## Tb927.4.4690, hypothetical protein, conserved, Trypanosoma brucei

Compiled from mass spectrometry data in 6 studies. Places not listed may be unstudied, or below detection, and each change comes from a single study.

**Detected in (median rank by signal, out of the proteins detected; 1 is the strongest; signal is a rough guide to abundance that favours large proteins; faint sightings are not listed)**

- cultured cells  #560 of 3700 (4 studies, 33 to 1900)
- bloodstream form  #820 of 3900 (1 study)

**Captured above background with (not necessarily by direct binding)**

- anti-GFP pull-downs from cryomilled Trypanosoma brucei cells; TbVPS23 pull-down vs untagged control pull-down: 8-fold (n=2)